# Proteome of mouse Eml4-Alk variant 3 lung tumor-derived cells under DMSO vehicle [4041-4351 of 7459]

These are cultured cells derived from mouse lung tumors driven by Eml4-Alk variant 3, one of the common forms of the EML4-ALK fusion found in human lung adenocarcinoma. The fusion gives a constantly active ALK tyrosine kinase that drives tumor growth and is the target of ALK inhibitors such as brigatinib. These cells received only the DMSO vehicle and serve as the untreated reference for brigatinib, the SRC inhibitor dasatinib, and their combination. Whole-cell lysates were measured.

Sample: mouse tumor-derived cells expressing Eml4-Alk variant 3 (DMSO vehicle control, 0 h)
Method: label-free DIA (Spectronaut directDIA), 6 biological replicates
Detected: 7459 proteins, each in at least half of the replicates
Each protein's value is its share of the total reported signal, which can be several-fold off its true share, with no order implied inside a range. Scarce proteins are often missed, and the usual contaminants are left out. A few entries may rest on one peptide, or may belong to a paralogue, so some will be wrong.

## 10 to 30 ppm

| Gene | Protein |
| --- | --- |
| 0610012G03Rik | RIKEN cDNA 0610012G03 gene |
| Abhd16a | Phosphatidylserine lipase ABHD16A |
| Abraxas2 | BRISC complex subunit Abraxas 2 |
| Agfg2 | Arf-GAP domain and FG repeat-containing protein 2 |
| Agpat3 | 1-acyl-sn-glycerol-3-phosphate acyltransferase gamma |
| Aif1l | Allograft inflammatory factor 1-like |
| Ak4 | Adenylate kinase 4, mitochondrial |
| Akr1e2 | 1,5-anhydro-D-fructose reductase |
| Ammecr1 | Nuclear protein AMMECR1 |
| Ankmy2 | Ankyrin repeat and MYND domain-containing protein 2 |
| Antxr2 | Anthrax toxin receptor 2 |
| Arhgap17 | Rho GTPase-activating protein 17 |
| Arid1b | AT-rich interactive domain-containing protein 1B |
| Arrb1 | Beta-arrestin-1 |
| Asf1b | Histone chaperone ASF1B |
| Aven | Cell death regulator Aven |
| B3galt6 | Beta-1,3-galactosyltransferase 6 |
| Bace1 | Beta-secretase 1 |
| Bnip1 | Vesicle transport protein SEC20 |
| Borcs5 | BLOC-1-related complex subunit 5 |
| Bpnt2 | Golgi-resident adenosine 3',5'-bisphosphate 3'-phosphatase |
| Brcc3 | Lys-63-specific deubiquitinase BRCC36 |
| Cadm1 | Cell adhesion molecule 1 |
| Camlg | Guided entry of tail-anchored proteins factor CAMLG |
| Camsap2 | Calmodulin-regulated spectrin-associated protein 2 |
| Cant1 | Soluble calcium-activated nucleotidase 1 |
| Cask | Peripheral plasma membrane protein CASK |
| Cbr4 | 3-oxoacyl-[acyl-carrier-protein] reductase |
| Cc2d1a | Coiled-coil and C2 domain-containing protein 1A |
| Ccdc97 | Coiled-coil domain-containing protein 97 |
| Cd14 | Monocyte differentiation antigen CD14 |
| Cd82 | CD82 antigen |
| Cdk5rap3 | CDK5 regulatory subunit-associated protein 3 |
| Cebpb | CCAAT/enhancer-binding protein beta |
| Celsr1 | Cadherin EGF LAG seven-pass G-type receptor 1 |
| Cep43 | Centrosomal protein 43 |
| Cers6 | Ceramide synthase 6 |
| Chd8 | Chromodomain-helicase-DNA-binding protein 8 |
| Ckap2 | Cytoskeleton-associated protein 2 |
| Cks2 | Cyclin-dependent kinases regulatory subunit 2 |
| Clcn5 | H(+)/Cl(-) exchange transporter 5 |
| Cmc2 | COX assembly mitochondrial protein 2 homolog |
| Cmtm4 | CKLF-like MARVEL transmembrane domain-containing protein 4 |
| Cnnm4 | Metal transporter CNNM4 |
| Cnot6 | CCR4-NOT transcription complex subunit 6 |
| Commd8 | COMM domain-containing protein 8 |
| Cops7b | COP9 signalosome complex subunit 7b |
| Cox20 | Cytochrome c oxidase assembly protein COX20, mitochondrial |
| Crebbp | Histone lysine acetyltransferase CREBBP |
| Ctsc | Dipeptidyl peptidase 1 |
| Cul7 | Cullin-7 |
| Cwc27 | Spliceosome-associated protein CWC27 homolog |
| Cybc1 | Cytochrome b-245 chaperone 1 |
| Cyld | Ubiquitin carboxyl-terminal hydrolase CYLD |
| Dars2 | Aspartate--tRNA ligase, mitochondrial |
| Dcun1d1 | DCN1-like protein 1 |
| Dennd4c | DENN domain-containing protein 4C |
| Dhcr24 | Delta(24)-sterol reductase |
| Dhcr7 | 7-dehydrocholesterol reductase |
| Dhx33 | ATP-dependent RNA helicase DHX33 |
| Dido1 | Death-inducer obliterator 1 |
| Dip2a | Disco-interacting protein 2 homolog A |
| Dip2b | Disco-interacting protein 2 homolog B |
| Dnah9 | Dynein, axonemal, heavy chain 9 |
| Dnajb6 | DnaJ homolog subfamily B member 6 |
| Dnajc19 | Mitochondrial import inner membrane translocase subunit TIM14 |
| Dph2 | 2-(3-amino-3-carboxypropyl)histidine synthase subunit 2 |
| Dvl2 | Segment polarity protein dishevelled homolog DVL-2 |
| Ecsit | Evolutionarily conserved signaling intermediate in Toll pathway, mitochondrial |
| Efnb2 | Ephrin-B2 |
| Ei24 | Etoposide-induced protein 2.4 |
| Elovl5 | Very long chain fatty acid elongase 5 |
| Endod1 | Endonuclease domain-containing 1 protein |
| Enpp1 | Ectonucleotide pyrophosphatase/phosphodiesterase family member 1 |
| Ess2 | Splicing factor ESS-2 homolog |
| Exoc1 | Exocyst complex component 1 |
| Exoc4 | Exocyst complex component 4 |
| Exoc5 | Exocyst complex component 5 |
| Exoc8 | Exocyst complex component 8 |
| Ezh2 | Histone-lysine N-methyltransferase EZH2 |
| Fadd | FAS-associated death domain protein |
| Fdx2 | Ferredoxin-2, mitochondrial |
| Flot1 | Flotillin-1 |
| Foxp1 | Forkhead box protein P1 |
| Gab1 | GRB2-associated-binding protein 1 |
| Gabpb2 | GA-binding protein subunit beta-2 |
| Ghitm | Growth hormone-inducible transmembrane protein |
| Gipc1 | PDZ domain-containing protein GIPC1 |
| Glrx | Glutaredoxin-1 |
| Gm16286 | Predicted gene 16286 |
| Gmppa | Mannose-1-phosphate guanylyltransferase regulatory subunit alpha |
| Gng5 | Guanine nucleotide-binding protein G(I)/G(S)/G(O) subunit gamma-5 |
| Gnpnat1 | Glucosamine 6-phosphate N-acetyltransferase |
| Gon7 | EKC/KEOPS complex subunit GON7 |
| Gpatch11 | G patch domain-containing protein 11 |
| Gpcpd1 | Glycerophosphocholine phosphodiesterase GPCPD1 |
| Gpsm1 | G-protein-signaling modulator 1 |
| Gtpbp6 | Putative GTP-binding protein 6 |
| H1f10 | H1 histone family, member X |
| H2ax | Histone H2AX |
| H2bc26/H2bu2 | Histone H2B type 3-B |
| Haus7 | HAUS augmin-like complex subunit 7 |
| Hebp1 | Heme-binding protein 1 |
| Hmgn2 | Non-histone chromosomal protein HMG-17 |
| Hmgn5 | High mobility group nucleosome-binding domain-containing protein 5 |
| Ift22 | Intraflagellar transport protein 22 homolog |
| Ift25 | Intraflagellar transport protein 25 homolog |
| Il1rn | Interleukin-1 |
| Inpp4b | Type II inositol 3,4-bisphosphate 4-phosphatase |
| Iscu | Iron-sulfur cluster assembly enzyme ISCU |
| Itgb7 | Integrin beta-7 |
| Itm2c | Integral membrane protein 2C |
| Jtb | Protein JTB |
| Kbtbd2 | Kelch repeat and BTB domain-containing protein 2 |
| Kctd10 | BTB/POZ domain-containing adapter for CUL3-mediated RhoA degradation protein 3 |
| Kdsr | 3-ketodihydrosphingosine reductase |
| Kif3a | Kinesin-like protein KIF3A |
| Kin | DNA/RNA-binding protein KIN17 |
| Klf5 | Krueppel-like factor 5 |
| Klra4 | Killer cell lectin-like receptor 4 |
| Krt20 | Keratin, type I cytoskeletal 20 |
| Lactb2 | Endoribonuclease LACTB2 |
| Lamc2 | Laminin subunit gamma-2 |
| Leng8 | Leukocyte receptor cluster member 8 homolog |
| Lmf2 | Lipase maturation factor 2 |
| Lrch3 | DISP complex protein LRCH3 |
| Lrch4 | Leucine-rich repeat and calponin homology domain-containing protein 4 |
| Mal2 | Protein MAL2 |
| Man1a2 | Mannosyl-oligosaccharide 1,2-alpha-mannosidase IB |
| Map1a | Microtubule-associated protein 1A |
| Map3k4 | Mitogen-activated protein kinase kinase kinase 4 |
| Mapkapk2 | MAP kinase-activated protein kinase 2 |
| Mcat | Malonyl-CoA-acyl carrier protein transacylase, mitochondrial |
| Mccc1 | Methylcrotonoyl-CoA carboxylase subunit alpha, mitochondrial |
| Mcfd2 | Multiple coagulation factor deficiency protein 2 homolog |
| Mcrip2 | MAPK regulated corepressor interacting protein 2 |
| Mdp1 | Magnesium-dependent phosphatase 1 |
| Med16 | Mediator of RNA polymerase II transcription subunit 16 |
| Med25 | Mediator of RNA polymerase II transcription subunit 25 |
| Men1 | Menin |
| Mettl3 | N(6)-adenosine-methyltransferase catalytic subunit METTL3 |
| Micall2 | MICAL-like protein 2 |
| Mid1ip1 | Mid1-interacting protein 1 |
| Mllt11 | Protein AF1q |
| Mocs2 | Molybdopterin synthase sulfur carrier subunit |
| Mrpl30 | Large ribosomal subunit protein uL30m |
| Mrpl35 | Large ribosomal subunit protein bL35m |
| Mrps12 | Small ribosomal subunit protein uS12m |
| Mrtfa | Myocardin-related transcription factor A |
| Mt-Cyb | Cytochrome b |
| Mterf3 | Transcription termination factor 3, mitochondrial |
| Mtif3 | Translation initiation factor IF-3, mitochondrial |
| Mtor | Serine/threonine-protein kinase mTOR |
| Myo1d | Unconventional myosin-Id |
| Myo9b | Unconventional myosin-IXb |
| Naa30 | N-alpha-acetyltransferase 30 |
| Ncdn | Neurochondrin |
| Ncor2 | Nuclear receptor corepressor 2 |
| Ndufaf5 | Arginine-hydroxylase NDUFAF5, mitochondrial |
| Nek9 | Serine/threonine-protein kinase Nek9 |
| Nf2 | Merlin |
| Nhsl3 | NHS-like protein 3 |
| Nipbl | Nipped-B-like protein |
| Nktr | NK-tumor recognition protein |
| Nopchap1 | NOP protein chaperone 1 |
| Npc1 | NPC intracellular cholesterol transporter 1 |
| Nsmce3 | Non-structural maintenance of chromosomes element 3 homolog |
| Nsun5 | 28S rRNA (cytosine-C(5))-methyltransferase |
| Nusap1 | Nucleolar and spindle-associated protein 1 |
| Oard1 | ADP-ribose glycohydrolase OARD1 |
| Ociad2 | OCIA domain-containing protein 2 |
| Ogdhl | Ogdhl protein |
| Opa3 | Optic atrophy 3 protein homolog |
| Paip2 | Polyadenylate-binding protein-interacting protein 2 |
| Pam16 | Mitochondrial import inner membrane translocase subunit TIM16 |
| Pc | Pyruvate carboxylase, mitochondrial |
| Pclaf | PCNA-associated factor |
| Pdcd2l | Programmed cell death protein 2-like |
| Pdcd4 | Programmed cell death protein 4 |
| Pdk3 | [Pyruvate dehydrogenase (acetyl-transferring)] kinase isozyme 3, mitochondrial |
| Pdp1 | [Pyruvate dehydrogenase [acetyl-transferring]]-phosphatase 1, mitochondrial |
| Pdpk1 | 3-phosphoinositide-dependent protein kinase 1 |
| Peak1 | Inactive tyrosine-protein kinase PEAK1 |
| Pex16 | Peroxisomal membrane protein PEX16 |
| Pex5 | Peroxisomal targeting signal 1 receptor |
| Pfkp | ATP-dependent 6-phosphofructokinase, platelet type |
| Phc2 | Polyhomeotic-like protein 2 |
| Phf2 | Lysine-specific demethylase PHF2 |
| Phf3 | PHD finger protein 3 |
| Phyhd1 | Phytanoyl-CoA dioxygenase domain-containing protein 1 |
| Pi4k2b | Phosphatidylinositol 4-kinase type 2-beta |
| Pik3c3 | Phosphatidylinositol 3-kinase catalytic subunit type 3 |
| Pik3r4 | Phosphoinositide 3-kinase regulatory subunit 4 |
| Pip4k2c | Phosphatidylinositol 5-phosphate 4-kinase type-2 gamma |
| Pkp2 | Plakophilin-2 |
| Plcd3 | 1-phosphatidylinositol 4,5-bisphosphate phosphodiesterase delta-3 |
| Plcl2 | Inactive phospholipase C-like protein 2 |
| Plpp3 | Phospholipid phosphatase 3 |
| Plxna4 | Plexin-A4 |
| Pml | Protein PML |
| Pnpo | Pyridoxine-5'-phosphate oxidase |
| Pole | DNA polymerase epsilon catalytic subunit A |
| Polr3c | DNA-directed RNA polymerase III subunit RPC3 |
| Polrmt | DNA-directed RNA polymerase, mitochondrial |
| Ppp1r9b | Neurabin-2 |
| Prcc | Papillary Renal Cell carcinoma (Translocation-associated) |
| Prg4 | Proteoglycan 4 |
| Pros1 | Vitamin K-dependent protein S |
| Prpf39 | Pre-mRNA-processing factor 39 |
| Prrx2 | Paired mesoderm homeobox protein 2 |
| Ptpn13 | Tyrosine-protein phosphatase non-receptor type 13 |
| Ptprk | Protein-tyrosine-phosphatase |
| Pts | 6-pyruvoyl tetrahydrobiopterin synthase |
| Pygo2 | Pygopus 2 |
| Q9CWU4 | UPF0690 protein C1orf52 homolog |
| Qrsl1 | Glutamyl-tRNA(Gln) amidotransferase subunit A, mitochondrial |
| Rab11fip5 | Rab11 family-interacting protein 5 |
| Rab4b | Ras-related protein Rab-4B |
| Rad50 | DNA repair protein RAD50 |
| Ralgapb | Ral GTPase-activating protein subunit beta |
| Rap2c | Ras-related protein Rap-2c |
| Raph1 | Ras association (RalGDS/AF-6) and pleckstrin homology domains 1 |
| Rbfox2 | RNA binding protein fox-1 homolog 2 |
| Rbm33 | RNA-binding protein 33 |
| Rcbtb2 | RCC1 and BTB domain-containing protein 2 |
| Rcl1 | RNA 3'-terminal phosphate cyclase-like protein |
| Rfx5 | DNA-binding protein Rfx5 |
| Rgs10 | Regulator of G-protein signaling 10 |
| Rlim | E3 ubiquitin-protein ligase RLIM |
| Rnaseh2a | Ribonuclease H2 subunit A |
| Rnaseh2c | Ribonuclease H2 subunit C |
| Rnf113a2 | Ring finger protein 113A2 |
| Runx1 | Runt-related transcription factor |
| Saal1 | Protein SAAL1 |
| Sap30bp | SAP30-binding protein |
| Scarb2 | Lysosome membrane protein 2 |
| Scn2b | Sodium channel regulatory subunit beta-2 |
| Sco1 | Protein SCO1 homolog, mitochondrial |
| Sdcbp2 | Syntenin-2 |
| Sdf2l1 | Stromal cell-derived factor 2-like protein 1 |
| Senp1 | Sentrin-specific protease 1 |
| Septin10 | Septin-10 |
| Serpina3g | Serine protease inhibitor A3G |
| Setd2 | Histone-lysine N-methyltransferase SETD2 |
| Setd7 | Histone-lysine N-methyltransferase SETD7 |
| Shcbp1 | SHC SH2 domain-binding protein 1 |
| Sipa1l1 | Signal-induced proliferation-associated 1-like protein 1 |
| Skp2 | S-phase kinase-associated protein 2 |
| Slc15a4 | Solute carrier family 15 member 4 |
| Slc6a6 | Sodium- and chloride-dependent taurine transporter |
| Slco2a1 | Solute carrier organic anion transporter family member 2A1 |
| Smad5 | Mothers against decapentaplegic homolog 5 |
| Smyd3 | Histone-lysine N-methyltransferase SMYD3 |
| Snx24 | Sorting nexin-24 |
| Sox9 | Transcription factor SOX-9 |
| Specc1l | Cytospin-A |
| Sqle | Squalene monooxygenase |
| St3gal1 | CMP-N-acetylneuraminate-beta-galactosamide-alpha-2,3-sialyltransferase 1 |
| Stard4 | StAR-related lipid transfer protein 4 |
| Stim1 | Stromal interaction molecule 1 |
| Stx17 | Syntaxin-17 |
| Sun2 | SUN domain-containing protein 2 |
| Syf2 | Pre-mRNA-splicing factor SYF2 |
| Tarbp2 | RISC-loading complex subunit TARBP2 |
| Tbc1d5 | TBC1 domain family member 5 |
| Tex264 | Testis-expressed protein 264 homolog |
| Timm21 | Mitochondrial import inner membrane translocase subunit Tim21 |
| Tjap1 | Tight junction-associated protein 1 |
| Tm9sf4 | Transmembrane 9 superfamily member 4 |
| Tmem127 | Transmembrane protein 127 |
| Tmem160 | Transmembrane protein 160 |
| Tmem263 | Transmembrane protein 263 |
| Tmem9b | Transmembrane protein 9B |
| Tmprss13 | Transmembrane protease serine 13 |
| Tnfrsf10b | Tumor necrosis factor receptor superfamily member 10B |
| Tnxb | Tenascin XB |
| Tor2a | Torsin-2A |
| Tox4 | TOX high mobility group box family member 4 |
| Trabd | TraB domain-containing protein |
| Traf2 | TNF receptor-associated factor 2 |
| Tram1 | Translocating chain-associated membrane protein 1 |
| Trappc12 | Trafficking protein particle complex subunit 12 |
| Tsr2 | Pre-rRNA-processing protein TSR2 homolog |
| Tubgcp4 | Gamma-tubulin complex component 4 |
| Twsg1 | Twisted gastrulation protein homolog 1 |
| Ubac2 | Ubiquitin-associated domain-containing protein 2 |
| Usp6nl | USP6 N-terminal-like protein |
| Vcan | Versican core protein |
| Vcpkmt | Protein N-lysine methyltransferase METTL21D |
| Vill | Villin-like protein |
| Vps28 | Vacuolar protein sorting-associated protein 28 homolog |
| Vps35l | VPS35 endosomal protein-sorting factor-like |
| Vps53 | Vacuolar protein sorting-associated protein 53 homolog |
| Vps72 | Vacuolar protein sorting-associated protein 72 homolog |
| Wapl | Wings apart-like protein homolog |
| Wasf1 | Actin-binding protein WASF1 |
| Washc1 | WASH complex subunit 1 |
| Wbp4 | WW domain-binding protein 4 |
| Wdr55 | WD repeat-containing protein 55 |
| Wwtr1 | WW domain-containing transcription regulator protein 1 |
| Xpo4 | Exportin-4 |
| Zc3h13 | Zinc finger CCCH domain-containing protein 13 |
| Zc3h7b | Zinc finger CCCH type-containing 7B |
| Zc3hc1 | Zinc finger C3HC-type protein 1 |
| Zdhhc13 | Palmitoyltransferase ZDHHC13 |
| Zfp36l2 | mRNA decay activator protein ZFP36L2 |
| Zfp638 | Zinc finger protein 638 |
| Zfx | Zinc finger X-chromosomal protein |
| Znf277 | Zinc finger protein 277 |
| Znhit2 | Zinc finger HIT domain-containing protein 2 |
| Zswim8 | Zinc finger SWIM domain-containing protein 8 |